Proteasome assembly chaperone 1 (Psmg1) in Rattus norvegicus

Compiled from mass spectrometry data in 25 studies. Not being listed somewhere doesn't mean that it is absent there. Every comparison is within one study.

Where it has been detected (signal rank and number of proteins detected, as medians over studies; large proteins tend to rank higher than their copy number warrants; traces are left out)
  cultured neuronal cells [no. 960 of 6300 (1 study)]
  INS-1E cells [no. 1700 of 10000 (1 study)]
  heart primordium [no. 2000 of 7200 (1 study)]
  primitive heart tube [no. 2300 of 7100 (1 study)]
  INS-1 cells [no. 2000 of 5000 (1 study)]
  PC12 cells [no. 1700 of 3700 (2 studies, 1600 to 1900)]
  ovary [no. 1400 of 2400 (1 study)]
  testis [no. 2200 of 4400 (2 studies, 1800 to 2500)]
  thymus [no. 2100 of 3800 (1 study)]
  astrocytes [no. 2100 of 3700 (1 study)]
  cardiac fibroblasts [no. 1900 of 2800 (1 study)]
  liver [no. 3200 of 5900 (2 studies, 2400 to 4000)]
  heart [no. 2800 of 4500 (2 studies)]
  cerebellar white matter [no. 3000 of 4900 (1 study)]
  NR8383 cells [no. 3700 of 6000 (1 study)]
  cerebellum molecular layer [no. 3500 of 5100 (1 study)]
  spinal cord [no. 4100 of 7100 (1 study)]
  neurointermediate lobe of pituitary [no. 4500 of 7300 (2 studies, 4200 to 4700)]
  hippocampus [no. 4900 of 8000 (3 studies, 3800 to 5400)]
  bone marrow mesenchymal stromal cells [no. 5000 of 7300 (1 study)]

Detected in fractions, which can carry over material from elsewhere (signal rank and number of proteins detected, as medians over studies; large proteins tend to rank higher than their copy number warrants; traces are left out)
  INS-1E cells, cytoplasm [no. 870 of 6800 (1 study)]

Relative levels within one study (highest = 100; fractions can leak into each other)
  fractions of INS-1E cells: cytoplasm 100, whole 36, membranes 2, nucleus 1

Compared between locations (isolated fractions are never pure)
  cytoplasm vs total lysate, in Rattus norvegicus INS-1E cells: 2.2x higher (n=3)
  membrane fraction vs total lysate, in Rattus norvegicus INS-1E cells: 26x lower (n=3)
  nucleus vs total lysate, in Rattus norvegicus INS-1E cells: 25x lower (n=3)
  testis vs kidney, in Rattus norvegicus: 5.4x higher (n=4)